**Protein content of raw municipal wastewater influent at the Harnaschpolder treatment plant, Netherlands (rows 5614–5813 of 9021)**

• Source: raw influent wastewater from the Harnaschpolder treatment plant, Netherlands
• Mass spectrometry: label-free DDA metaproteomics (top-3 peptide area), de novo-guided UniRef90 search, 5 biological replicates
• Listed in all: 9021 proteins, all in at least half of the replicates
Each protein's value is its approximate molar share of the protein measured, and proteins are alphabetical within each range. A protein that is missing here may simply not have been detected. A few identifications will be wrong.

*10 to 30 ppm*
• A0A069S6C1 – 3-keto-disaccharide hydrolase domain-containing protein
• A0A095ZH03 – Keto-deoxy-phosphogluconate aldolase
• A0A096KMQ6 – Triosephosphate isomerase
• A0A0F5AMK6 – Phospho-2-dehydro-3-deoxyheptonate aldolase
• A0A133SJQ7 – Outer membrane insertion signal domain protein
• A0A174BSC9 – Inosine-5'-monophosphate dehydrogenase
• A0A1A7KFQ6 – Alpha-agarase
• A0A1B3PPK3 – Bacterial extracellular solute-binding s 3 family protein
• A0A1B8WYR1 – Outer membrane insertion signal
• A0A1C6CI82 – Enolase
• A0A1J0LIV8 – Polyribonucleotide nucleotidyltransferase
• A0A1N6TUB4 – Autonomous glycyl radical cofactor
• A0A1Q6Q2I0 – Ion-translocating oxidoreductase complex subunit B
• A0A1U9JMM1 – Flagellin
• A0A1Y3CYP2 – OmpA-like domain-containing protein
• A0A2D7TD60 – Inosine-5'-monophosphate dehydrogenase
• A0A2E8D9U2 – Large ribosomal subunit protein uL2
• A0A2G2HGU4 – CoA ester lyase
• A0A2G6R3R9 – Adenylosuccinate lyase
• A0A2J8B9H0 – aspartate-semialdehyde dehydrogenase
• A0A2N6FUJ2 – Large ribosomal subunit protein bL25
• A0A2U1C5I1 – Amino acid/amide ABC transporter substrate-binding protein (HAAT family)
• A0A2Z5K6V5 – Elongation factor G
• A0A351KF63 – Large ribosomal subunit protein uL5
• A0A357TKE1 – Bacterial repeat domain-containing protein
• A0A373CXR8 – Cell wall-binding protein
• A0A373NUD9 – Ion-translocating oxidoreductase complex subunit B
• A0A373XU75 – Dockerin domain-containing protein
• A0A374TFI9 – RagB/SusD family nutrient uptake outer membrane protein
• A0A3D1SF40 – Sugar ABC transporter ATP-binding protein
• A0A3D2AGU1 – Bacterial repeat domain-containing protein
• A0A3L9MGD3 – Dihydrolipoyllysine-residue succinyltransferase component of 2-oxoglutarate dehydrogenase complex
• A0A415X4Z1 – Small ribosomal subunit protein uS15
• A0A4P6HU01 – Large ribosomal subunit protein bL12
• A0A522A8M4 – Phosphoenolpyruvate carboxykinase (ATP)
• A0A5K1MS47 – DUF11 domain-containing protein
• A0A660N2Y9 – Redox-regulated ATPase YchF
• A0A6M4C9W1 – Ribosome-binding ATPase YchF
• A0A6N2SDJ7 – Maltose-binding periplasmic proteins/domains
• A0A7S5C4D5 – IGH c3983_heavy_IGHV3-30_IGHD1-26_IGHJ1 from Homo sapiens
• A0A7U6QMU4 – Aldehyde dehydrogenase domain-containing protein
• A0A7U9X6N0 – Flagellin
• A0A927TBQ0 – Flagellin
• A0A927VAG8 – Elongation factor G
• A0A936CGX5 – Cytochrome c1
• A0A941UER8 – Triosephosphate isomerase
• A0A953K3B1 – Glyceraldehyde-3-phosphate dehydrogenase
• A0A966U454 – 3-ketoacyl-ACP reductase
• A0A9D9R8X1 – Malate dehydrogenase
• A0A9D9WF44 – Ribosome-binding ATPase YchF
• A0A9E0B3Q7 – Porin
• A0A9E0NWX3 – BMP family ABC transporter substrate-binding protein
• ABW99_03775 – Beta-ketoacyl-ACP reductase [A0A0G3EKD0] from Pandoraea thiooxydans
• ackA2 – Acetate kinase [A0A6M8EH66] from Arcobacter acticola
• aldB – Aldehyde dehydrogenase B [A0A6M8ETM1] from Arcobacter acticola
• ana o 3 – 2s albumin [Q8H2B8] from Anacardium occidentale
• arcA_3 – Arginine deiminase [A0A174AX24] from Collinsella aerofaciens
• atpA – ATP synthase subunit alpha [A0A1E5UH79] from Cloacibacterium normanense
• atpD – ATP synthase subunit beta [A0A2S9T9Z1] from Aliarcobacter cryaerophilus
• B0174_10665 – Aldehyde dehydrogenase [A0A363CWZ1] from Arcobacter caeni
• B6N60_01083 – Pyruvate-flavodoxin oxidoreductase [A0A975T5Q9] from Richelia sinica
• Bacsa_1440 – Glyceraldehyde-3-phosphate dehydrogenase [F0R8S7] from Phocaeicola salanitronis
• BDD18_1781 – Aldehyde dehydrogenase [A0A543L715] from Acidovorax temperans
• BHF72_1678 – DUF3575 domain-containing protein [A0A1E5UG04] from Cloacibacterium normanense
• BHF72_1815 – DUF47 domain-containing protein [A0A1E5UFL2] from Cloacibacterium normanense
• BN509_01066 – NIF system FeS cluster assembly NifU N-terminal domain-containing protein [R6CDG2] from Phocaeicola coprocola
• BUTYVIB_00519 – ABC transporter solute-binding protein [D4RXG8] from Eshraghiella crossota
• C6P64_06245 – O-acetylhomoserine aminocarboxypropyltransferase [A0A2S9K6K8] from Malikia granosa
• C802_03570 – Aminopeptidase [R9HZM6] from Phocaeicola sartorii
• carB_1 – Carbamoyl-phosphate synthase (Glutamine-hydrolyzing) large subunit [A0A174U3X9] from Parabacteroides distasonis
• CG-4 – Beta-conglycinin beta subunit 1 [P25974] from Glycine max
• Cgamma1 – Gamma conglutin 1 [P82952] from Prunus dulcis
• CK820_G0044123 – MUC5B isoform 1 [A0A2J8JVE3] from Pan troglodytes
• CN497_04460 – Cold-shock protein [A0A109GH70] from Priestia megaterium
• CRV08_05185 – Campylo_MOMP domain-containing protein [A0A4Q0YEG6] from Halarcobacter ebronensis
• DFR48_101242 – Aldehyde dehydrogenase [A0A6I7HSV4] from Ciceribacter lividus
• DI542_13110 – OmpW family protein [A0A2W5RCU1] from Acinetobacter johnsonii
• dnaK – Chaperone protein DnaK [C8NET3] from Granulicatella adiacens
• DRW41_05655 – Glutamate dehydrogenase [A0A3D8GS82] from Neobacillus piezotolerans
• E1I98_24950 – SusC/RagA family TonB-linked outer membrane protein [A0A1Y3ZEA3] from Phocaeicola dorei
• E5VAD0 – TonB dependent receptor
• ef1a – Elongation factor Tu [F2BYH4] from Dialister micraerophilus
• ETF27_05915 – OmpA-like domain-containing protein [A0A5C8GJU0] from Prevotella brunnea
• F4BLT0 – Enolase
• F7D73_06380 – PorT family protein [A0A6G1TZ48] from Segatella copri
• F994_00891 – Solute-binding protein family 3/N-terminal domain-containing protein [N8QH99] from Acinetobacter bohemicus
• fklB_2 – Peptidyl-prolyl cis-trans isomerase [A0A449I2U9] from Prevotella heparinolytica
• fliC – Flagellin [A0A174GMZ4] from Agathobacter rectalis
• ftsZ – Cell division protein FtsZ [A0A143YYQ6] from Trichococcus ilyis
• fusA_2 – Elongation factor G [A0A2N9B8S4] from Streptomyces chartreusis
• gapA – Glyceraldehyde-3-phosphate dehydrogenase [I0JQC7] from Halobacillus halophilus
• GCWU000342_01748 – NIF system FeS cluster assembly NifU N-terminal domain-containing protein [C4GCQ4] from Shuttleworthella satelles
• gdhA – Glutamate dehydrogenase [A0A926FDL6] from Qingrenia yutianensis
• gdhA – Glutamate dehydrogenase [A0A173YXU6] from Fusicatenibacter saccharivorans
• GEU84_016100 – Alpha/beta hydrolase [A0A8X8KPC4] from Fertoeibacter niger
• GLOIN_2v1533314 – Hsp7-like protein [U9SYW5] from Rhizophagus irregularis
• GT728_19890 – MBG domain-containing protein [A0A6L8T785] from Blautia wexlerae
• GUJ93_ZPchr0006g44310 – E1 domain-containing protein [A0A8J5SZF9] from Zizania palustris
• GX662_02970 – CoA-disulfide reductase [A0A847D3N3] from Trichococcus flocculiformis
• HAG5 – 2S seed storage protein [P15461] from Helianthus annuus
• HanXRQr2_Chr04g0170731 – 11-S seed storage protein plant [A0A9K3J8S2] from Helianthus annuus
• hfq – RNA-binding protein Hfq [A0A0F5JUZ5] from Robbsia andropogonis
• HMPREF1065_03948 – SusC/RagA family TonB-linked outer membrane protein [I9QUZ5] from Phocaeicola dorei
• HMPREF9473_02386 – UPF0210 protein HMPREF9473_02386 [G5IFV8] from Hungatella hathewayi
• HRNR – EF-hand domain-containing protein [G3QHH8] from Gorilla gorilla
• HSPA5 – Endoplasmic reticulum chaperone BiP [P11021] from Homo sapiens
• HXN33_05165 – Class II fructose-bisphosphate aldolase [A0A930HZK3] from Prevotella histicola
• IAA55_07530 – Oxaloacetate decarboxylase subunit alpha [A0A9D1JB54] from Candidatus Pullilachnospira gallistercoris
• icd – Isocitrate dehydrogenase monomeric [A0AAD0XAK1] from Aliarcobacter cryaerophilus
• ilvC – Ketol-acid reductoisomerase (NADP(+)) [A0A1I0RJY0] from [Clostridium] fimetarium
• J1M35_04850 – Porin [A0A975H6Q0] from Ottowia testudinis
• K0HVG6 – Basic membrane lipoprotein
• K0I5E3 – 30S ribosomal protein S1
• KIW84_061513 – Cupin type-1 domain-containing protein [A0A9D5A4J7] from Pisum sativum
• LOC101515515 – Vicilin-like [A0A1S2XQR4] from Cicer arietinum
• LY28_00625 – NifU-like protein involved in Fe-S cluster formation [A0A318XNS7] from Ruminiclostridium sufflavum
• mdh – Malate dehydrogenase [D5BLH2] from Zunongwangia profunda
• mdh – Malate dehydrogenase [A0A0A1FBY0] from Collimonas arenae
• NCTC10465_01658 – Opacity protein and related surface antigens [A0A378QF80] from Faucicola osloensis
• odhB – Dihydrolipoyllysine-residue succinyltransferase component of 2-oxoglutarate dehydrogenase complex [A0A1P8EEH6] from Acinetobacter soli
• ompA_1 – Outer membrane protein A [A0A345D8I1] from Ephemeroptericola cinctiostellae
• oprD_5 – Porin D [A0A5E6ZJI6] from Pseudomonas fluorescens
• P02854 – Provicilin from Pisum sativum
• P86181 – Endochitinase from Avena sativa
• pal – Peptidoglycan-associated lipoprotein [P0A913] from Escherichia coli
• pgi – Glucose-6-phosphate isomerase [A0A1E5UBH8] from Cloacibacterium normanense
• por – Porin [Q9X587] from Neisseria mucosa
• QR680_011331 – Tr-type G domain-containing protein [A0AA39ITP6] from Steinernema hermaphroditum
• R6DK90 – L-fucose isomerase C-terminal domain-containing protein
• R6N2H0 – Small ribosomal subunit protein uS12
• R7I412 – Elongation factor Tu
• RhiirA4_537170 – Hsp7-like protein [A0A2I1FV78] from Rhizophagus irregularis
• rho – Transcription termination factor Rho [A0A1C0B878] from Aliarcobacter thereius
• RJG54_02145 – Major outer membrane protein [A0AA96CY91] from Arcobacter sp. AZ-2023
• rnfB – Ion-translocating oxidoreductase complex subunit B [A0A3E2U3M3] from Faecalibacterium prausnitzii
• rplE – Large ribosomal subunit protein uL5 [A0A066TSN3] from Snodgrassella alvi
• rplL – Large ribosomal subunit protein bL12 [C4Z2R3] from Lachnospira eligens
• rplQ – Large ribosomal subunit protein bL17 [A0A4Q0XUP5] from Candidatus Marinarcus aquaticus
• rplS – Large ribosomal subunit protein bL19 [A0A143Z3A4] from Trichococcus ilyis
• rplU – Large ribosomal subunit protein bL21 [A4WEZ9] from Enterobacter sp.
• rplU – 50S ribosomal protein L21 [A0A2X1JEL4] from Escherichia coli
• rplU – 50S ribosomal protein L21 [A0A2X4SZ89] from Salmonella enterica
• rpmA – Large ribosomal subunit protein bL27 [A0A0T6DNG1] from Psychrobacter piscatorii
• rpsC – Small ribosomal subunit protein uS3 [A0A173ZIU8] from Anaerobutyricum hallii
• rpsC – Small ribosomal subunit protein uS3 [A0A1T1ARL3] from Rhodoferax fermentans
• rpsD – Small ribosomal subunit protein uS4 [B3DSF0] from Bifidobacterium longum
• rpsE – Small ribosomal subunit protein uS5 [A0A0M6X1N1] from Roseburia faecis
• rpsG – Small ribosomal subunit protein uS7 [A0A1C0B9B8] from Aliarcobacter thereius
• rpsH – Small ribosomal subunit protein uS8 [K1LSZ1] from Bergeyella zoohelcum
• rpsK – 30S ribosomal protein S11 [A0AAD0SRI0] from Arcobacter suis
• rpsL – Small ribosomal subunit protein uS12 [Q5L8A5] from Bacteroides fragilis
• rpsL – Small ribosomal subunit protein uS12 [A6GZA3] from Flavobacterium psychrophilum
• rpsP – Small ribosomal subunit protein bS16 [Q6F7H9] from Acinetobacter baylyi
• RTSSTS7063_01193 – Extracellular solute-binding protein [A0A564TCU6] from [Ruminococcus] torques
• SAMN05444405_10164 – Peroxiredoxin [A0A1M4SCP2] from Bacteroides luti
• SAMN05660493_01233 – Glycosyl-hydrolase 97 C-terminal oligomerisation [A0A1U7PSJ8] from Epilithonimonas bovis
• sucD – Succinate--CoA ligase [N8QHJ0] from Acinetobacter bohemicus
• tpiA – Triosephosphate isomerase [A0A2C5T7J7] from Morganella morganii
• tpiA – Triosephosphate isomerase [A0A927HJB3] from Klebsiella pneumoniae
• UniRef100_UPI000D016161 – OmpA family protein
• UniRef100_UPI0013D2C74B – phosphoenolpyruvate carboxykinase (ATP)
• UniRef100_UPI001F4B826F – chaperonin GroEL
• UniRef100_UPI00286EC821 – chaperonin GroEL
• UniRef90_UPI0003C02B39 – carbonic anhydrase 3
• UniRef90_UPI000485EE03 – porin
• UniRef90_UPI00048A026D – pyruvate phosphate dikinase
• UniRef90_UPI000C8397CF – ferrous iron transport protein B
• UniRef90_UPI000EB692F2 – catalase
• UniRef90_UPI000F912804 – transporter substrate-binding domain-containing protein
• UniRef90_UPI00138F3A67 – porin
• UniRef90_UPI00145C716F – TAT-dependent nitrous-oxide reductase
• UniRef90_UPI001865393C – hypothetical protein
• UniRef90_UPI00195EEC6F – phosphoglycerate kinase
• UniRef90_UPI002413EA0C – 30S ribosomal protein S12
• UniRef90_UPI0024ADC87E – DNA-directed RNA polymerase subunit beta'
• UniRef90_UPI00258069CA – type I glutamate--ammonia ligase
• UniRef90_UPI0025B3E992 – TonB-dependent receptor
• UniRef90_UPI0025E019D7 – 3-phosphoserine/phosphohydroxythreonine transaminase
• UniRef90_UPI00260733B4 – phosphoenolpyruvate carboxykinase (ATP)
• UniRef90_UPI00261CA010 – porin
• UniRef90_UPI00262DCE2A – porin
• UniRef90_UPI0026328F5B – porin
• UniRef90_UPI0026491327 – polyribonucleotide nucleotidyltransferase
• UniRef90_UPI00266C88B4 – pyruvate phosphate dikinase
• UniRef90_UPI0026DB29C5 – trimeric porin PorB
• UniRef90_UPI0028E661F8 – transporter substrate-binding domain-containing protein
• UniRef90_UPI002AA7B04B – DNA-directed RNA polymerase subunit beta
• UniRef90_UPI002ABB7414 – porin
• UniRef90_UPI002ABBDCD7 – porin
• UniRef90_UPI002C9D9005 – Fe-Mn family superoxide dismutase
• UniRef90_UPI002DBB8614 – formate--tetrahydrofolate ligase
• UniRef90_UPI002FC8395D – chaperonin GroEL
• UniRef90_UPI002FCC6F5D – BapA prefix-like domain-containing protein
• ychF – Ribosome-binding ATPase YchF [A0A2I7N949] from Aquella oligotrophica
• ychF – Ribosome-binding ATPase YchF [F0EZ68] from Kingella denitrificans
• ychF – Ribosome-binding ATPase YchF [E5AQ06] from Mycetohabitans rhizoxinica
• ychF – Ribosome-binding ATPase YchF [A0A1A9AWM6] from Plesiomonas shigelloides
• yiaY – Probable alcohol dehydrogenase [C9Y4J9] from Cronobacter turicensis
• yurO – Putative ABC transporter extracellular-binding protein [I3WI64] from Bifidobacterium bifidum
• ZRA01_34960 – Phasin family protein [A0A4Y4D1G3] from Zoogloea ramigera